Title: Labeo rohita ROHU_015040 (Guanine nucleotide-binding G(I) subunit alpha-2-like protein) [A0A498NS01]

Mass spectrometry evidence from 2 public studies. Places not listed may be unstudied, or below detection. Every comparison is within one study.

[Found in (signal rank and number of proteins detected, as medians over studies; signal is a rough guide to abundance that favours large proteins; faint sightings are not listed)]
* intestine [rank 300 of 2000 (1 study)]
* kidney [rank 200 of 820 (1 study)]
* kidney (Labeo rohita with Edwardsiella tarda) [rank 200 of 660 (1 study)]